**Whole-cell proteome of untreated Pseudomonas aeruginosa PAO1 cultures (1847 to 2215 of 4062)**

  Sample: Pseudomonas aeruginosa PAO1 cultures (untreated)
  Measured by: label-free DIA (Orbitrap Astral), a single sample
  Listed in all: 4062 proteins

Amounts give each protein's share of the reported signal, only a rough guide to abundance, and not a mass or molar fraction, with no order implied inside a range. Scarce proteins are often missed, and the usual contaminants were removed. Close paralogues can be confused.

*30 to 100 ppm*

| gene name | name |
| --- | --- |
| aat | Leucyl/phenylalanyl-tRNA--protein transferase |
| acoB | 2-oxoisovalerate dehydrogenase subunit beta |
| ahpF | Alkyl hydroperoxide reductase subunit F |
| amiR | Aliphatic amidase regulator |
| ampC | Beta-lactamase |
| ampDh2 | N-acetylmuramoyl-L-alanine amidase |
| ampG | AmpG |
| ansA | L-asparaginase I |
| argR | HTH-type transcriptional regulator ArgR |
| aroE | Shikimate dehydrogenase (NADP(+)) |
| aroK | Shikimate kinase |
| atuR | Repressor of atu genes |
| bauA | Beta-alanine--pyruvate aminotransferase |
| betI | HTH-type transcriptional regulator BetI |
| bifA | cyclic-guanylate-specific phosphodiesterase |
| bioF | 8-amino-7-oxononanoate synthase |
| carR | Response regulator protein CarR |
| catA | catechol 1,2-dioxygenase |
| ccmF | Cytochrome c-type biogenesis protein CcmF |
| ccoN1 | cytochrome-c oxidase |
| cheB2 | Protein-glutamate methylesterase/protein-glutamine glutaminase 2 |
| clpS | ATP-dependent Clp protease adapter protein ClpS |
| cmoM | tRNA 5-carboxymethoxyuridine methyltransferase |
| coaX | Type III pantothenate kinase |
| cobT | Nicotinate-nucleotide--dimethylbenzimidazole phosphoribosyltransferase |
| corA | Magnesium transport protein CorA |
| csaA | CsaA protein |
| csd | Probable cysteine desulfurase |
| csrA | Translational regulator CsrA |
| cti | Cis/trans isomerase |
| dauA | FAD-dependent catabolic D-arginine dehydrogenase DauA |
| dbpA | RNA helicase DbpA |
| dgcP | Diguanylate cyclase DgcP |
| dgt2 | Deoxyguanosinetriphosphate triphosphohydrolase-like protein |
| dnaG | DNA primase |
| exsD | Transcriptional antiactivator ExsD |
| fabH | Beta-ketoacyl-[acyl-carrier-protein] synthase III |
| fdhE | Protein FdhE homolog |
| fgtA | Flagellar glycosyl transferase, FgtA |
| fha1 | Fha1 |
| folE1 | GTP cyclohydrolase 1 1 |
| fruR | Fructose transport system repressor FruR |
| gacS | histidine kinase |
| gbuA | Guanidinobutyrase |
| glpE | Thiosulfate sulfurtransferase GlpE |
| glpT | Glycerol-3-phosphate transporter |
| gltB | Glutamate synthase [NADPH] large chain |
| gltD | Glutamate synthase small chain |
| gltR | Transcriptional regulatory protein GltR |
| gpuA | Guanidinopropionase |
| gpuP | 3-guanidinopropionate transport protein |
| hemH | Ferrochelatase |
| hexR | HTH-type transcriptional regulator HexR |
| holC | DNA polymerase III subunit chi |
| hscB | Co-chaperone protein HscB homolog |
| ilvA2 | L-threonine dehydratase |
| ispE | 4-diphosphocytidyl-2-C-methyl-D-erythritol kinase |
| katB | Catalase |
| kynA | Tryptophan 2,3-dioxygenase |
| kynB | Kynurenine formamidase |
| ldhA | D-lactate dehydrogenase (Fermentative) |
| lolB | Outer-membrane lipoprotein LolB |
| lolD | Lipoprotein-releasing system ATP-binding protein LolD |
| lpd3 | Dihydrolipoyl dehydrogenase 3 |
| lpxB | Lipid-A-disaccharide synthase |
| lpxH | UDP-2,3-diacylglucosamine hydrolase |
| lpxK | Tetraacyldisaccharide 4'-kinase |
| mdcC | Malonate decarboxylase acyl carrier protein |
| mdcE | Malonate decarboxylase gamma subunit |
| metE | 5-methyltetrahydropteroyltriglutamate--homocysteine methyltransferase |
| mexT | Transcriptional regulator |
| mifR | MifR |
| mnmE | tRNA modification GTPase MnmE |
| moaE | Molybdopterin synthase catalytic subunit |
| motC | MotC |
| mrcB | Penicillin-binding protein 1B |
| msrP | Protein-methionine-sulfoxide reductase catalytic subunit MsrP |
| mtnB | Methylthioribulose-1-phosphate dehydratase |
| murU | N-acetylmuramate alpha-1-phosphate uridylyltransferase |
| nadA | Quinolinate synthase |
| napC | Cytochrome c-type protein |
| narH | nitrate reductase (quinone) |
| Nbe01g31980.1 |  |
| Nbe03g27520.1 |  |
| Nbe03g31900.1 |  |
| Nbe07g20980.1 |  |
| Nbe09g02910.1 |  |
| Nbe13g24230.1 |  |
| Nbe14g28600.1 |  |
| Nbe14g30460.1 |  |
| nirM | Cytochrome c-551 |
| nirN | Dihydro-heme d1 dehydrogenase |
| nirQ | Denitrification regulatory protein NirQ |
| nqrB | Na(+)-translocating NADH-quinone reductase subunit B |
| nrdB | Ribonucleoside-diphosphate reductase subunit beta |
| opdC | Histidine porin OpdC |
| PA0015 | TPR repeat-containing protein PA0015 |
| PA0061 | Lipoprotein |
| PA0064 | Transmembrane protein |
| PA0066 | Gamma carbonic anhydrase family protein |
| PA0118 | 2-hydroxychromene-2-carboxylate isomerase |
| PA0142 | 8-oxoguanine deaminase |
| PA0156 | Probable Resistance-Nodulation-Cell Division (RND) efflux membrane fusion protein |
| PA0227 | 3-oxoadipate CoA-transferase |
| PA0236 | Probable transcriptional regulator |
| PA0284 | DUF2292 domain-containing protein |
| PA0285 | cyclic-guanylate-specific phosphodiesterase |
| PA0345 | DUF2868 domain-containing protein |
| PA0360 | Sel1 repeat family protein |
| PA0367 | Probable transcriptional regulator |
| PA0444 | N-carbamoyl-beta-alanine amidohydrolase |
| PA0458 | Probable major facilitator superfamily (MFS) transporter |
| PA0460 | DUF2780 domain-containing protein |
| PA0479 | Probable transcriptional regulator |
| PA0495 | Carboxyltransferase domain-containing protein |
| PA0536 | TPM domain-containing protein |
| PA0540 | MAPEG family protein |
| PA0568 | DUF6985 domain-containing protein |
| PA0578 | GatB/YqeY domain-containing protein |
| PA0599 | DUF3530 family protein |
| PA0601 | Probable two-component response regulator |
| PA0602 | Probable binding protein component of ABC transporter |
| PA0732 | L,D-TPase catalytic domain-containing protein |
| PA0808 | Activator of Hsp90 ATPase homologue 1/2-like C-terminal domain-containing protein |
| PA0810 | Probable haloacid dehalogenase |
| PA0861 | EAL domain-containing protein |
| PA0906 | Probable transcriptional regulator |
| PA0941 | Thioredoxin-like fold domain-containing protein |
| PA0942 | Probable transcriptional regulator |
| PA0951 | UPF0761 membrane protein PA0951 |
| PA0968 | Thioesterase domain-containing protein |
| PA1030 | RES domain-containing protein |
| PA1039 | UPF0225 protein PA1039 |
| PA1040 | Class I SAM-dependent methyltransferase |
| PA1044 | Copper resistance protein D domain-containing protein |
| PA1065 | DUF488 domain-containing protein |
| PA1103 | Flagellar assembly protein FliH |
| PA1140 | Cupin type-2 domain-containing protein |
| PA1141 | Probable transcriptional regulator |
| PA1160 | Uncharacterized protein |
| PA1184 | Probable transcriptional regulator |
| PA1195 | N(G),N(G)-dimethylarginine dimethylaminohydrolase |
| PA1204 | NAD(P)H-dependent FMN reductase PA1204 |
| PA1253 | 2,5-dioxovalerate dehydrogenase |
| PA1258 | Probable permease of ABC transporter |
| PA1268 | 4-hydroxyproline 2-epimerase |
| PA1271 | Probable tonB-dependent receptor |
| PA1285 | Probable transcriptional regulator |
| PA1330 | Probable short-chain dehydrogenase |
| PA1340 | Glutamate/aspartate import permease protein GltK |
| PA1343 | Sn-glycerol-3-phosphate transporter |
| PA1377 | N-acetyltransferase domain-containing protein |
| PA1407 | S-adenosylmethionine-dependent methyltransferase domain-containing protein |
| PA1442 | Flagellar protein FliL |
| PA1465 | DUF2802 domain-containing protein |
| PA1470 | Probable short-chain dehydrogenase |
| PA1530 | Uncharacterized protein |
| PA1558 | KANL3/Tex30 alpha/beta hydrolase-like domain-containing protein |
| PA1604 | Uncharacterized protein |
| PA1608 | Probable chemotaxis transducer |
| PA1624 | Uncharacterized protein PA1624 |
| PA1662 | Probable ClpA/B-type protease |
| PA1736 | Probable acyl-CoA thiolase |
| PA1760 | Probable transcriptional regulator |
| PA1808 | Probable permease of ABC transporter |
| PA1809 | Inner membrane ABC transporter permease protein YejB |
| PA1819 | Arginine/agmatine antiporter |
| PA1829 | Aminoglycoside phosphotransferase domain-containing protein |
| PA1857 | DUF808 domain-containing protein |
| PA1913 | Uncharacterized protein |
| PA1943 | N-acetyltransferase domain-containing protein |
| PA1960 | CSD domain-containing protein |
| PA1994 | Glycolipid-binding domain-containing protein |
| PA2002 | Short-chain fatty acid transporter |
| PA2062 | cysteine desulfurase |
| PA2160 | Probable glycosyl hydrolase |
| PA2371 | Probable ClpA/B-type protease |
| PA2402 | Probable non-ribosomal peptide synthetase |
| PA2417 | Probable transcriptional regulator |
| PA2481 | Cytochrome c domain-containing protein |
| PA2529 | TldD/PmbA family protein |
| PA2530 | Metalloprotease TldD/E C-terminal domain-containing protein |
| PA2588 | Probable transcriptional regulator |
| PA2592 | Putrescine/agmatine-binding protein |
| PA2633 | Uncharacterized protein |
| PA2651 | AI-2E family transporter |
| PA2705 | VWA domain-containing protein |
| PA2711 | Probable periplasmic spermidine/putrescine-binding protein |
| PA2713 | HTH hxlR-type domain-containing protein |
| PA2756 | Uncharacterized protein |
| PA2789 | Transmembrane protein |
| PA2841 | Enoyl-CoA hydratase EchA19 |
| PA2858 | ABC3 transporter permease C-terminal domain-containing protein |
| PA2875 | AAA family ATPase |
| PA2899 | Probable transcriptional regulator |
| PA2902 | Solute-binding protein family 3/N-terminal domain-containing protein |
| PA2920 | Probable chemotaxis transducer |
| PA2942 | Probable magnesium chelatase |
| PA2959 | Uncharacterized protein |
| PA2982 | Biopolymer transporter ExbD |
| PA3010 | PasA protein |
| PA3026 | FAD-binding PCMH-type domain-containing protein |
| PA3041 | Transmembrane protein |
| PA3075 | DUF7939 domain-containing protein |
| PA3170 | Amidohydrolase-related domain-containing protein |
| PA3197 | SMC-Scp complex subunit ScpB |
| PA3202 | YCII-related domain-containing protein |
| PA3212 | Probable ATP-binding component of ABC transporter |
| PA3248 | N-acetyltransferase domain-containing protein |
| PA3259 | Sel1 repeat family protein |
| PA3260 | Probable transcriptional regulator |
| PA3267 | Phospholipid/glycerol acyltransferase domain-containing protein |
| PA3271 | histidine kinase |
| PA3273 | Transcriptional regulator |
| PA3301 | Serine aminopeptidase S33 domain-containing protein |
| PA3322 | HTH merR-type domain-containing protein |
| PA3327 | Probable non-ribosomal peptide synthetase |
| PA3332 | Uncharacterized PhzA/B-like protein PA3332 |
| PA3345 | HPt domain-containing protein |
| PA3354 | DUF2064 domain-containing protein |
| PA3402 | Multidrug resistance protein MdtA-like barrel-sandwich hybrid domain-containing protein |
| PA3459 | asparagine synthase (glutamine-hydrolyzing) |
| PA3468 | Mechanosensing system component YbdG |
| PA3469 | Bacterial bifunctional deaminase-reductase C-terminal domain-containing protein |
| PA3578 | Uncharacterized isomerase PA3578 |
| PA3632 | UPF0033 domain-containing protein |
| PA3660 | Probable sodium/hydrogen antiporter |
| PA3669 | DUF4340 domain-containing protein |
| PA3685 | tRNA threonylcarbamoyladenosine biosynthesis protein TsaB |
| PA3688 | Pilin assembly protein |
| PA3699 | Probable transcriptional regulator |
| PA3754 | Nudix hydrolase domain-containing protein |
| PA3779 | TRAP transporter substrate-binding protein DctP |
| PA3787 | M23 family metallopeptidase |
| PA3794 | Uncharacterized protein |
| PA3850 | DUF1963 domain-containing protein |
| PA3865 | Probable amino acid binding protein |
| PA3881 | Multidrug transporter |
| PA3895 | Probable transcriptional regulator |
| PA3920 | P-type Cu(2+) transporter |
| PA3934 | Oligopeptide transporter, OPT family |
| PA3952 | DUF2076 domain-containing protein |
| PA3963 | Cation-efflux pump FieF |
| PA3979 | DUF1820 family protein |
| PA3981 | PhoH-like protein |
| PA3992 | Lytic murein transglycosylase |
| PA4062 | Uncharacterized protein |
| PA4093 | Thioesterase domain-containing protein |
| PA4112 | Sensory/regulatory protein RpfC |
| PA4131 | Probable iron-sulfur protein |
| PA4278 | SPOR domain-containing protein |
| PA4286 | BPL/LPL catalytic domain-containing protein |
| PA4320 | Protein-glutamine gamma-glutamyltransferase-like C-terminal domain-containing protein |
| PA4358 | Ferrous iron transport protein B |
| PA4381 | Probable two-component response regulator |
| PA4390 | Peptide chain release factor RF-3 |
| PA4440 | Thioesterase domain-containing protein |
| PA4476 | YhdP central domain-containing protein |
| PA4499 | Probable transcriptional regulator |
| PA4504 | Probable permease of ABC transporter |
| PA4508 | Probable transcriptional regulator |
| PA4513 | Probable oxidoreductase |
| PA4521 | AmpE protein |
| PA4543 | Purine nucleoside phosphorylase PA4543 |
| PA4579 | Uncharacterized protein |
| PA4630 | Ester cyclase |
| PA4631 | NAD-dependent epimerase/dehydratase domain-containing protein |
| PA4643 | Secreted protein |
| PA4657 | Renalase |
| PA4674 | HTH cro/C1-type domain-containing protein |
| PA4679 | Protein TonB |
| PA4684 | Uncharacterized protein |
| PA4781 | Cyclic di-GMP phosphodiesterase PA4781 |
| PA4841 | Uncharacterized Nudix hydrolase PA4841 |
| PA4843 | diguanylate cyclase |
| PA4853 | Putative Fis-like DNA-binding protein |
| PA4879 | AsmA domain-containing protein |
| PA4899 | Probable aldehyde dehydrogenase |
| PA4992 | NADP-dependent oxidoreductase domain-containing protein |
| PA5006 | Serine/threonine protein kinase |
| PA5008 | Heptose kinase |
| PA5022 | Mechanosensitive channel MscK |
| PA5027 | UspA domain-containing protein |
| PA5062 | Polyhydroxyalkanoic acid system protein |
| PA5074 | Probable ATP-binding component of ABC transporter |
| PA5075 | Putative glutamine transport system permease protein GlnP |
| PA5099 | Probable transporter |
| PA5104 | HutD family protein |
| PA5114 | DUF2339 domain-containing protein |
| PA5115 | Methyltransferase domain-containing protein |
| PA5133 | M23ase beta-sheet core domain-containing protein |
| PA5154 | Probable permease of ABC transporter |
| PA5179 | Probable transcriptional regulator |
| PA5195 | Heat shock protein 15 |
| PA5221 | Probable FAD-dependent monooxygenase |
| PA5233 | Flagellar protein FliL |
| PA5286 | YjbQ family protein |
| PA5291 | Probable choline transporter |
| PA5309 | Probable oxidoreductase |
| PA5362 | HlyC/CorC family transporter |
| PA5401 | Electron transfer flavoprotein alpha/beta-subunit N-terminal domain-containing protein |
| PA5428 | Probable transcriptional regulator |
| PA5457 | Class I SAM-dependent methyltransferase |
| PA5488 | Endonuclease/exonuclease/phosphatase domain-containing protein |
| PA5504 | D-methionine ABC transporter membrane protein |
| PA5519 | HotDog ACOT-type domain-containing protein |
| parR | Two-component response regulator, ParR |
| pcaB | 3-carboxy-cis,cis-muconate cycloisomerase |
| pcrH | Regulatory protein PcrH |
| pelB | PelB |
| pgsA | CDP-diacylglycerol--glycerol-3-phosphate 3-phosphatidyltransferase |
| phhA | Phenylalanine-4-hydroxylase |
| phoB | Phosphate regulon transcriptional regulatory protein PhoB |
| phzA2 | Phenazine biosynthesis protein PhzA2 |
| pilC | Type IV pilus assembly protein PilC |
| pilZ | Type 4 fimbrial biogenesis protein PilZ |
| plsB | Glycerol-3-phosphate acyltransferase |
| pmtA | Phospholipid methyltransferase |
| pntB | NAD(P) transhydrogenase subunit beta |
| ppiC1 | Peptidyl-prolyl cis-trans isomerase C |
| ppkA | non-specific serine/threonine protein kinase |
| pppA | PppA |
| pqsC | 2-heptyl-4(1H)-quinolone synthase subunit PqsC |
| pslJ | PslJ |
| pstB | Phosphate import ATP-binding protein PstB |
| purN | Phosphoribosylglycinamide formyltransferase |
| Q9ZIH1 | Uncharacterized protein |
| queF | NADPH-dependent 7-cyano-7-deazaguanine reductase |
| quiP | Acyl-homoserine lactone acylase QuiP |
| rep | ATP-dependent DNA helicase Rep |
| retS | histidine kinase |
| ribA | GTP cyclohydrolase-2 |
| ribC | Riboflavin synthase |
| ribF | Riboflavin biosynthesis protein |
| rimO | Ribosomal protein uS12 methylthiotransferase RimO |
| rlmL | Ribosomal RNA large subunit methyltransferase K/L |
| rlmN | Dual-specificity RNA methyltransferase RlmN |
| rnc | Ribonuclease 3 |
| rnpA | Ribonuclease P protein component |
| rnt | Ribonuclease T |
| roxS | histidine kinase |
| rsmA | Ribosomal RNA small subunit methyltransferase A |
| rsmB | Ribosomal RNA small subunit methyltransferase B |
| rsmC | Ribosomal RNA small subunit methyltransferase C |
| rsmI | Ribosomal RNA small subunit methyltransferase I |
| rsmJ | Ribosomal RNA small subunit methyltransferase J |
| sbp | Sulfate-binding protein |
| sdaB | L-serine dehydratase |
| smc | Chromosome partition protein Smc |
| soj | Chromosome partitioning protein Soj |
| soxR | Redox-sensitive transcriptional activator SoxR |
| speD | S-adenosylmethionine decarboxylase proenzyme |
| spuH | Putrescine transport system permease protein PotI |
| tonB3 | TonB3 |
| trmA | tRNA/tmRNA (uracil-C(5))-methyltransferase |
| trmD | tRNA (guanine-N(1)-)-methyltransferase |
| trmJ | tRNA (cytidine/uridine-2'-O-)-methyltransferase TrmJ |
| tse2 | Toxin Tse2 |
| tse4 | Toxin protein Tse4 |
| uraA | Uracil permease |
| vgrG1a | Type VI secretion system spike protein VgrG1a |
| waaA | 3-deoxy-D-manno-octulosonic acid transferase |
| waaC | Lipopolysaccharide heptosyltransferase 1 |
| wapR | Alpha-1,3-rhamnosyltransferase WapR |
| wspE | Chemotaxis protein CheA |
| wspR | diguanylate cyclase |
| xcpR | Type II secretion system protein E |
| ybaK | Cys-tRNA(Pro)/Cys-tRNA(Cys) deacylase |
| zapE | Cell division protein ZapE |